== LOC100806152 (DUF6817 domain-containing protein) in Glycine max ==

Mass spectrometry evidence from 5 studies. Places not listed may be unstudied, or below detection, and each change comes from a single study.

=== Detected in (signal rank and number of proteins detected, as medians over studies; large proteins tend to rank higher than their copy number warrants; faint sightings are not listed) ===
  seed	no. 320 of 3500 (1 study)
  alternative protein food	no. 970 of 4300 (1 study)
  miso (microbial community with Glycine max)	no. 720 of 1200 (1 study)
  tofu	no. 900 of 1300 (1 study)
  leaf	no. 2500 of 7200 (1 study)

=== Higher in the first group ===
  first trifoliate leaves of soybean (Williams 82) seedlings grown hydroponically; low phosphate vs high phosphate: quantified only in Low phosphate (n=3)